**Caenorhabditis elegans Y71H10A.2 (Fatty acyl-CoA reductase)**

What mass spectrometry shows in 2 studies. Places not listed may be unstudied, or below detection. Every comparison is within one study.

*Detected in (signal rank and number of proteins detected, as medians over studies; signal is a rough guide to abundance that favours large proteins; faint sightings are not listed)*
• whole body: no. 1200 of 5800 (2 studies, 980 to 1500)
• L4 larva: no. 1500 of 6000 (1 study)

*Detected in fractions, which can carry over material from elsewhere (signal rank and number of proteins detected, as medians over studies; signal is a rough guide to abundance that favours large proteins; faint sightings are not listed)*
• L4 larva, mitochondria: no. 360 of 5900 (1 study)